Title: 2-oxoacid_dh domain-containing protein (dlat-2) in Caenorhabditis elegans [O45279]

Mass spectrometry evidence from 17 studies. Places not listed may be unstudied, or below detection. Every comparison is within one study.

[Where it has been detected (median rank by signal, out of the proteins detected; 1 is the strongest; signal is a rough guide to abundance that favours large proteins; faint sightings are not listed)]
• whole animal	no. 1000 of 5000 (3 studies, 850 to 1300)
• whole body	no. 1400 of 5100 (3 studies, 1300 to 1800)
• young adult	no. 1500 of 5200 (2 studies, 860 to 2100)
• adult worm	no. 970 of 2100 (1 study)
• whole organism	no. 1500 of 4500 (5 studies, 1200 to 2300)
• intestine	no. 1100 of 2100 (1 study)
• gonad	no. 1400 of 2500 (1 study)

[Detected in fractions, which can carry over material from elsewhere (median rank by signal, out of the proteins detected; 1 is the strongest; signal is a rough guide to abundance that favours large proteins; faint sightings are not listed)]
• whole animal, insoluble fraction	no. 1100 of 3900 (1 study)

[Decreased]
• adult day 10 vs adult day 1 — single whole adult Caenorhabditis elegans worms — 2.2x (n=10)
• adult day 5 vs adult day 1 — single whole adult Caenorhabditis elegans worms — 1.8x (n=11)
• day 6 vs day 0, wild type — insoluble protein aggregates from Caenorhabditis elegans — 1.8x (n=3)
• day 5 vs day 1 of adulthood, wild type — whole adult C. elegans worms — 1.6x (n=4)
• day 15 vs day 1 of adulthood, wild type — whole adult C. elegans worms — 2.3x (n=4)

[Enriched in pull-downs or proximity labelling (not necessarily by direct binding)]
• TurboID::NPP-14 pull-down vs TurboID::PIE-1 3'UTR control — TurboID proximity-labelling pull-downs from adult Caenorhabditis elegans — 18x (n=3)

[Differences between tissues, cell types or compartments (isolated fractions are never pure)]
• gonad vs intestine, tissue pooled from five worms — Caenorhabditis elegans — 6.1x lower (n=4)